**Transcription initiation factor TFIID subunit 9B (Taf9b), Rattus norvegicus**

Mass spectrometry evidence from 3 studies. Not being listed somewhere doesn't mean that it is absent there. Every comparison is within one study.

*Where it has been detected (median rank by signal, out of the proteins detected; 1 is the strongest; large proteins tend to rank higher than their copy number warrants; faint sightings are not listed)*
INS-1 832/13 cells; rank 1700 of 3200 (1 study)
spermatids; rank 2200 of 4200 (1 study)
Sertoli cells; rank 2600 of 4400 (1 study)
INS-1E cells; rank 7000 of 10000 (1 study)